CAPN2 – Calpain-2 catalytic subunit in Macaca mulatta [A0A1D5QV13]

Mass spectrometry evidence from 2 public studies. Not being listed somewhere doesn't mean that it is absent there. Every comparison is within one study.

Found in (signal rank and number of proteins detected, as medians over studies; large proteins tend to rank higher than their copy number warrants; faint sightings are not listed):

lung  #300 of 6200 (1 study)
carotid artery  #330 of 4500 (1 study)
aortic arch  #410 of 4800 (1 study)
thyroid gland  #510 of 5000 (1 study)
femoral artery  #480 of 3500 (1 study)
uterus  #560 of 4800 (1 study)
cecum  #680 of 6500 (1 study)
stomach  #760 of 6600 (1 study)
fallopian tube  #760 of 6400 (1 study)
kidney  #730 of 5900 (1 study)
spleen  #770 of 6400 (1 study)
adrenal gland  #850 of 7100 (1 study)
ovary  #700 of 4400 (1 study)
ileocecum  #810 of 5300 (1 study)
pancreas  #840 of 5300 (1 study)
femoral vein  #710 of 3300 (1 study)
pituitary gland  #1100 of 7200 (1 study)
facial skin  #760 of 3400 (1 study)
heart  #780 of 3300 (1 study)
duodenum  #1100 of 5900 (1 study)
skin of back  #1000 of 5300 (1 study)
hypothalamus  #1200 of 6100 (1 study)
skeletal muscle  #840 of 2000 (1 study)
thymus  #1600 of 6800 (1 study)
hippocampus  #1600 of 5800 (1 study)
frontal pole  #2000 of 6000 (1 study)
superior temporal gyrus  #2000 of 6000 (1 study)
liver  #1900 of 4900 (1 study)
supramarginal gyrus  #2200 of 6200 (1 study)

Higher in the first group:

gestation day 110 vs day 85, in albumin-depleted amniotic fluid from pregnant rhesus macaques: 1.6-fold (n=7)